**Homo sapiens CNPY3 (Protein canopy homolog 3) [Q9BT09] (entries 1 to 256 of 768)**

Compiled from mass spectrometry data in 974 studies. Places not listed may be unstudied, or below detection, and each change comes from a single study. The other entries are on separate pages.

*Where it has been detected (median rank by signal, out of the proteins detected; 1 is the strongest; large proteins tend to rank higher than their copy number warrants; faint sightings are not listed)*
  chorionic villus | rank 95 of 680 (1 study)
  mature monocyte-derived dendritic cells (Homo sapiens with human herpesvirus 2) | rank 280 of 3800 (1 study)
  intermediate monocytes | rank 390 of 4100 (1 study)
  monocyte-derived mature dendritic cells (Homo sapiens with Human alphaherpesvirus 2) | rank 450 of 3900 (1 study)
  2-cell embryo | rank 580 of 6100 (1 study)
  OCI-AML2 cells | rank 600 of 5200 (2 studies, 570 to 640)
  monocyte-derived mature dendritic cells (Homo sapiens with Human alphaherpesvirus 1) | rank 530 of 3900 (1 study)
  AML blasts | rank 670 of 5800 (2 studies, 540 to 800)
  germinal vesicle oocytes | rank 700 of 6000 (1 study)
  mature monocyte-derived dendritic cells (Homo sapiens with human herpesvirus 1) | rank 590 of 3800 (1 study)
  3D bone model | rank 550 of 3300 (1 study)
  mature monocyte-derived dendritic cells | rank 590 of 3800 (1 study)
  Mono-Mac-6 cells | rank 760 of 6000 (1 study)
  monocyte-derived mature dendritic cells | rank 620 of 3900 (1 study)
  peripheral blood leukocytes | rank 640 of 4100 (1 study)
  leukemic stem/progenitor cells | rank 920 of 7800 (1 study)
  NB4 cells | rank 740 of 4900 (2 studies, 420 to 1100)
  lentoid bodies | rank 990 of 8700 (1 study)
  ML-2 cells | rank 820 of 5800 (1 study)
  blood serum | rank 400 of 1300 (1 study)
  THP-1 cells (Homo sapiens with Semliki Forest virus) | rank 770 of 4900 (1 study)
  peripheral blood leukemia cells | rank 840 of 5600 (3 studies, 700 to 890)
  T-ALL cells | rank 960 of 7500 (1 study)
  KCNR cells | rank 1000 of 8700 (1 study)
  THP-1 cells | rank 780 of 4800 (16 studies, middle half 560 to 850)
  SNU-387 cells | rank 900 of 6300 (2 studies, 330 to 1500)
  MM6 cells | rank 890 of 5900 (1 study)
  U1 cells (Homo sapiens with Human immunodeficiency virus 1) | rank 930 of 6400 (1 study)
  Mast97 cells | rank 1100 of 8700 (1 study)
  iPSC-derived microglia | rank 970 of 6500 (3 studies, 860 to 1800)
  KG-1 cells | rank 940 of 6000 (1 study)
  THP-1 macrophages | rank 690 of 3200 (11 studies, middle half 530 to 860)
  colorectal cancer organoids | rank 960 of 6200 (3 studies, 720 to 3800)
  EOL-1 cells | rank 940 of 5900 (1 study)
  MAST109 cells | rank 1200 of 8700 (1 study)
  peripheral blood AML blasts | rank 920 of 5500 (1 study)
  TT cells | rank 1100 of 8100 (1 study)
  QH cells | rank 740 of 3500 (1 study)
  monocytes | rank 690 of 2900 (4 studies, 420 to 900)
  NBL-S cells | rank 810 of 3900 (1 study)
  endometrium | rank 820 of 4000 (1 study)
  NLF cells | rank 780 of 3600 (1 study)
  pericytes (Homo sapiens with Severe acute respiratory syndrome coronavirus 2) | rank 1100 of 6500 (1 study)
  Kasumi-1 cells | rank 890 of 4500 (3 studies, 520 to 2800)
  OMM2.3 cells | rank 780 of 3300 (1 study)
  hESC-derived organoids | rank 1100 of 7200 (1 study)
  HMy2.C1R cells | rank 1200 of 7700 (1 study)
  SNU-423 cells | rank 1100 of 6600 (1 study)
  pericytes (Homo sapiens with Human immunodeficiency virus 1 with Severe acute respiratory syndrome coronavirus 2) | rank 1100 of 6500 (1 study)
  mammary epithelial and breast cancer cell lines | rank 930 of 4300 (1 study)
  induced hepatocytes | rank 1100 of 5900 (1 study)
  U937 cells | rank 1100 of 5400 (6 studies, 590 to 3000)
  acute myeloid leukemia cells | rank 980 of 4300 (1 study)
  K029A cells | rank 1200 of 6600 (1 study)
  high-grade glioma | rank 1000 of 4600 (1 study)
  soleus muscle | rank 1200 of 5800 (1 study)
  prostate cancer organoids | rank 1300 of 7100 (1 study)
  SeAx cells | rank 930 of 3500 (1 study)
  OCI-AML5 cells | rank 1200 of 5900 (1 study)
  chronic lymphocytic leukemia cells | rank 980 of 3800 (3 studies, 800 to 1000)
  CD34+ hematopoietic stem/progenitor cells | rank 1300 of 7000 (1 study)
  Huh7 cells (Homo sapiens with Severe acute respiratory syndrome coronavirus 2) | rank 1400 of 7600 (1 study)
  iPSC-derived macrophages | rank 1200 of 5300 (3 studies, 980 to 1500)
  SK-OV-3 cells | rank 1000 of 3900 (5 studies, 620 to 2700)
  cancer cell lines | rank 1300 of 6900 (2 studies, 1300 to 1400)
  spleen | rank 920 of 3200 (1 study)
  tumor-associated macrophages | rank 1100 of 4700 (2 studies, 640 to 1600)
  SU-DIPGXIII cells | rank 840 of 2600 (1 study)
  blastocyst | rank 1200 of 5800 (1 study)
  AMO-1 cells | rank 1200 of 5300 (1 study)
  RPMI-8226 cells | rank 1300 of 6200 (2 studies, 1000 to 1500)
  iPSC-derived midbrain dopaminergic neurons | rank 1400 of 6800 (2 studies, 1200 to 1600)
  LP-1 cells | rank 1500 of 8100 (1 study)
  microglia | rank 1400 of 7200 (1 study)
  brain organoids (Homo sapiens with Oropouche virus) | rank 1200 of 5200 (1 study)
  mobilized peripheral blood CD34+ cells | rank 1500 of 8300 (1 study)
  KG-1a cells | rank 1300 of 6000 (1 study)
  Huh7 cells (Homo sapiens with MERS coronavirus) | rank 1400 of 6900 (1 study)
  monocyte-derived macrophages | rank 1100 of 4300 (9 studies, middle half 830 to 1200)
  U2OS cells | rank 1400 of 6400 (15 studies, middle half 990 to 2300)
  adrenal medulla | rank 850 of 2400 (1 study)
  KMS-34 cells | rank 1200 of 4700 (1 study)
  monocytes (Homo sapiens with Zika virus) | rank 930 of 2800 (1 study)
  MM.1S cells | rank 1300 of 5600 (8 studies, middle half 940 to 1900)
  astrocytes (Homo sapiens with Human immunodeficiency virus 1 with Severe acute respiratory syndrome coronavirus 2) | rank 1300 of 5600 (1 study)
  A431 cells | rank 1400 of 6200 (4 studies, 1100 to 1800)
  differentiated neural progenitor cells | rank 1400 of 5900 (1 study)
  PeTa cells | rank 1100 of 3700 (1 study)
  NALM-6 cells | rank 1600 of 8100 (1 study)
  CD34+ bone marrow cells | rank 1100 of 4100 (1 study)
  PLB-985 cells | rank 1400 of 5900 (1 study)
  HLE-B3 cells | rank 1200 of 4600 (1 study)
  BeWo b30 cells | rank 1100 of 4000 (1 study)
  HL-60 cells | rank 1300 of 5500 (4 studies, 980 to 2200)
  cancer-associated fibroblasts | rank 1400 of 6400 (1 study)
  HK-2 cells | rank 1200 of 4600 (2 studies, 1100 to 1400)
  intestine | rank 920 of 2600 (1 study)
  iPSC-derived astrocytes | rank 1500 of 6800 (4 studies, 780 to 2600)
  lung adenocarcinoma cells | rank 1600 of 7100 (2 studies, 1300 to 1800)
  embryonic stem cells | rank 1500 of 7100 (6 studies, 1100 to 2700)
  Hep3B2.1-7 cells | rank 1500 of 6600 (1 study)
  neural stem cells | rank 1700 of 8400 (2 studies, 1400 to 2000)
  SKM-1 cells | rank 1500 of 6000 (1 study)
  HK-2 cells (Homo sapiens with Severe acute respiratory syndrome coronavirus 2) | rank 1200 of 4300 (1 study)
  peripheral blood mononuclear cells | rank 1400 of 5500 (4 studies, 1100 to 1800)
  B cells | rank 1300 of 4400 (2 studies, 1000 to 1500)
  bone marrow leukemic blasts | rank 890 of 2200 (1 study)
  AML cells | rank 1500 of 6000 (3 studies, 250 to 1500)
  ME-1 cells | rank 1500 of 5800 (1 study)
  kidney organoids | rank 1200 of 3800 (2 studies)
  blood neutrophils | rank 1200 of 3800 (9 studies, middle half 1000 to 1400)
  OSU-CLL cells | rank 570 of 840 (1 study)
  MKL-1 cells (Homo sapiens with Merkel cell polyomavirus) | rank 1200 of 3900 (1 study)
  HBLAK cells | rank 970 of 2400 (1 study)
  THP-1 cells (Homo sapiens with Mycobacterium marinum) | rank 1100 of 3100 (1 study)
  macrophages | rank 1200 of 3900 (1 study)
  MV4-11 cells | rank 1600 of 6300 (6 studies, 1100 to 4300)
  pericytes | rank 1600 of 6500 (1 study)
  RS4;11 cells | rank 1500 of 5800 (1 study)
  293T cells | rank 1800 of 7600 (1 study)
  ERα-CALUX cells | rank 1400 of 4700 (1 study)
  astrocytes (Homo sapiens with Severe acute respiratory syndrome coronavirus 2) | rank 1500 of 5600 (1 study)
  HD-MB03 cells | rank 1300 of 4300 (2 studies, 1200 to 1500)
  LX-2 cells | rank 1800 of 7300 (2 studies, 1600 to 1900)
  iPSC-derived astrocytes (Homo sapiens with JC polyomavirus) | rank 1800 of 7600 (1 study)
  BT-20 cells | rank 1900 of 8100 (1 study)
  HSMM-C3 cells | rank 1300 of 4100 (1 study)
  bone marrow plasma cells | rank 1500 of 4900 (2 studies, 750 to 2200)
  Merkel cell carcinoma xenograft tumor (Homo sapiens with Mus musculus) | rank 2200 of 11000 (1 study)
  platelets | rank 1200 of 3500 (5 studies, 880 to 1600)
  IMR-32 cells | rank 1200 of 3200 (1 study)
  skin-derived mast cells | rank 1300 of 4100 (1 study)
  PL-21 cells | rank 1600 of 5700 (1 study)
  MOLM-13 cells | rank 1500 of 4800 (4 studies, 1100 to 2600)
  oocytes | rank 920 of 1900 (1 study)
  JeKo-1 cells | rank 1600 of 5500 (1 study)
  Huh7 cells (Homo sapiens with SARS coronavirus) | rank 1700 of 6500 (1 study)
  SEM cells | rank 1900 of 8100 (1 study)
  iPSC-derived retinal pigment epithelium | rank 1800 of 7600 (1 study)
  pancreatic tumor | rank 1900 of 8200 (2 studies, 1700 to 2200)
  fibroblastic foci | rank 1100 of 2700 (1 study)
  lymphoma cell lines | rank 2000 of 9100 (1 study)
  colon cancer cells | rank 1700 of 6100 (1 study)
  neural progenitor cells | rank 1800 of 6500 (4 studies, 840 to 2600)
  HepG2 cells | rank 1700 of 6000 (20 studies, middle half 1500 to 2100)
  neutrophils | rank 1200 of 3100 (4 studies, 1200 to 1300)
  SD-1 cells | rank 1600 of 5700 (1 study)
  iPSC-derived neurons | rank 1800 of 6800 (6 studies, 1400 to 3700)
  OE19 cells | rank 1200 of 3200 (1 study)
  293T cells (Homo sapiens with Severe acute respiratory syndrome coronavirus 2) | rank 1900 of 7600 (1 study)
  N/TERT-1 keratinocytes | rank 1800 of 6900 (1 study)
  OE33 cells | rank 1300 of 3700 (1 study)
  Ewing sarcoma cells | rank 1900 of 7300 (1 study)
  sperm | rank 1500 of 4500 (6 studies, 1100 to 2600)
  SNU-C5 cells (Homo sapiens with Escherichia coli) | rank 2100 of 9100 (1 study)
  SK-N-SH cells (Homo sapiens with Japanese encephalitis virus) | rank 1300 of 3200 (1 study)
  WaGa cells (Homo sapiens with Merkel cell polyomavirus) | rank 1400 of 4200 (1 study)
  THP-1 macrophages (Homo sapiens with Vaccinia virus) | rank 1900 of 7200 (1 study)
  alveolar type 2 epithelial cells | rank 1100 of 2600 (1 study)
  cerebral organoids | rank 1700 of 5700 (8 studies, middle half 1500 to 2000)
  vertebra | rank 1700 of 5700 (1 study)
  SK-N-SH cells | rank 1300 of 3300 (1 study)
  SaOS-2 cells | rank 1600 of 5400 (2 studies, 1400 to 1900)
  naive B cells | rank 1300 of 3300 (2 studies, 1200 to 1400)
  valve interstitial cells | rank 2000 of 7600 (1 study)
  CD4+ T cells | rank 2000 of 7700 (3 studies, 1800 to 2700)
  umbilical vein endothelial cells | rank 1800 of 5900 (2 studies, 640 to 2900)
  H460 cells | rank 1900 of 6500 (1 study)
  ovarian tumor | rank 2000 of 7300 (3 studies, 1600 to 2000)
  SK-N-SH cells (Homo sapiens with West Nile virus) | rank 1300 of 3200 (1 study)
  blood platelets | rank 1200 of 2600 (2 studies, 1100 to 1200)
  1BR3-hTERT cells | rank 2000 of 7400 (1 study)
  MRC-5 cells (Homo sapiens with Simian adenovirus Y25 with Severe acute respiratory syndrome coronavirus 2) | rank 1800 of 5900 (1 study)
  NB1 cells | rank 2100 of 8300 (2 studies, 1100 to 3200)
  MRC-5 cells | rank 1800 of 5900 (1 study)
  C3A cells | rank 1400 of 3400 (1 study)
  induced neurons | rank 2100 of 7600 (3 studies, 2100 to 2600)
  induced pluripotent stem cells | rank 2000 of 7300 (17 studies, middle half 1800 to 2400)
  SH-SY5Y cells | rank 2100 of 7500 (12 studies, middle half 1400 to 2300)
  SK-N-BE(2)-C cells | rank 1600 of 4700 (1 study)
  GSC456 glioblastoma stem cells | rank 2000 of 7000 (1 study)
  KM12L4a cells | rank 1800 of 5600 (1 study)
  primary hepatocytes | rank 1800 of 5400 (2 studies)
  H4 cells | rank 1700 of 5100 (1 study)
  JJN-3 cells | rank 2200 of 8400 (1 study)
  pancreatic cancer cells | rank 2000 of 7000 (2 studies, 680 to 3400)
  myoblasts | rank 1400 of 3400 (1 study)
  sputum | rank 1200 of 2600 (1 study)
  retinal pigment epithelium | rank 2100 of 7100 (1 study)
  lymphoblastoid cells | rank 1500 of 3600 (2 studies, 1200 to 1700)
  Ishikawa cells | rank 1800 of 5400 (2 studies, 1700 to 1900)
  iPSC-derived cortical neurons | rank 1800 of 5500 (2 studies, 1800 to 1900)
  iPSC-derived neuronal cells | rank 2100 of 7600 (1 study)
  SK-MEL-28 cells | rank 2000 of 7000 (2 studies, 2000 to 2100)
  giant cell tumor of bone cells | rank 2100 of 7000 (1 study)
  Flp-In T-REx 293 cells | rank 2200 of 8300 (1 study)
  Burkitt lymphoma tumor | rank 1700 of 4900 (1 study)
  SNU-C5 cells | rank 2200 of 8000 (1 study)
  iPSC-derived cardiac cells | rank 2000 of 6800 (1 study)
  pelvis | rank 1800 of 5400 (1 study)
  OCI-Ly1 cells | rank 2200 of 7900 (1 study)
  thymus | rank 1400 of 3100 (1 study)
  coronary artery endothelial cells | rank 1500 of 3900 (4 studies, 750 to 2400)
  Calu-3 cells | rank 2100 of 7400 (2 studies, 1300 to 3000)
  LN-229 cells | rank 1300 of 2900 (1 study)
  LS180 cells | rank 2600 of 11000 (1 study)
  brainstem organoids | rank 1400 of 3000 (1 study)
  low-density neutrophils | rank 1400 of 3200 (1 study)
  iPSC-derived midbrain progenitor cells | rank 2000 of 6700 (1 study)
  granulosa cells | rank 1600 of 4000 (4 studies, 1300 to 2400)
  MCF-7 cells | rank 2000 of 6100 (22 studies, middle half 1500 to 2400)
  proximal tubular epithelial cells | rank 2000 of 6400 (1 study)
  MEL202 R625G-DEG cells | rank 2200 of 7900 (1 study)
  telencephalic organoids | rank 1900 of 5900 (1 study)
  pancreatic duct-like organoids | rank 1800 of 5200 (2 studies, 1500 to 2100)
  TEX cells | rank 2100 of 6800 (1 study)
  circulating osteoprogenitor cells | rank 1300 of 2900 (1 study)
  SU.86.86 cells | rank 2200 of 7900 (1 study)
  MOLT-4 cells | rank 1900 of 5600 (2 studies, 1500 to 2300)
  iPSC-derived cardioids | rank 1700 of 4600 (1 study)
  pleura | rank 1900 of 5500 (1 study)
  MO3.13 cells | rank 1000 of 1700 (2 studies, 1000 to 1100)
  U-87 MG cells | rank 2200 of 7400 (3 studies, 1700 to 3400)
  iPSC-derived podocytes | rank 1500 of 3400 (1 study)
  1321N1 cells | rank 2600 of 11000 (1 study)
  teratoma | rank 1500 of 3400 (1 study)
  OMM2.5 cells | rank 1500 of 3400 (1 study)
  OCI-AML3 cells | rank 1700 of 4300 (3 studies, 1100 to 1700)
  CaOV3 cells | rank 1800 of 5000 (1 study)
  osteosarcoma cells | rank 2200 of 7100 (1 study)
  BT-549 cells | rank 2200 of 7000 (3 studies, 1400 to 4800)
  iPSC-derived dopaminergic neurons | rank 2400 of 8800 (1 study)
  KARPAS-45 cells | rank 1500 of 3400 (1 study)
  bronchoalveolar lavage fluid | rank 1500 of 3300 (2 studies, 810 to 2200)
  BEAS-2B cells | rank 1900 of 5100 (2 studies, 1500 to 2200)
  MCF7 and T47D cells | rank 2200 of 7400 (1 study)
  skull | rank 1900 of 5100 (1 study)
  QBI-293 cells | rank 2200 of 7000 (1 study)
  SET-2 cells | rank 2000 of 5900 (1 study)
  pancreatic cancer cell lines | rank 1600 of 3500 (1 study)
  colorectal tumor | rank 1900 of 5100 (4 studies, 1100 to 2100)
  internal thoracic artery endothelial cells | rank 1400 of 3000 (1 study)
  cytotrophoblast progenitor cells | rank 1400 of 2900 (1 study)
  choroid plexus organoids | rank 2100 of 6300 (1 study)
  glioblastoma cells | rank 2100 of 6400 (5 studies, 1400 to 4900)
  C1R cells | rank 1200 of 2200 (1 study)
  HEK293A cells | rank 1700 of 4400 (1 study)
  NUGC-4 cells | rank 1300 of 2300 (1 study)
  SUIT-2.028 cells | rank 1100 of 1700 (1 study)
  aortic valve | rank 1600 of 3800 (1 study)
  myoblasts (Homo sapiens with Zika virus) | rank 1500 of 3300 (1 study)
  BE(2)-C cells | rank 2000 of 5400 (2 studies, 1400 to 2500)
  Jurkat cells | rank 2200 of 6500 (14 studies, middle half 1700 to 2500)
  PANC-1 and stellate cell co-culture | rank 1300 of 2200 (1 study)
  intrahepatic cholangiocarcinoma cell lines | rank 1400 of 2700 (1 study)
  Tig120 fibroblasts | rank 1600 of 3500 (1 study)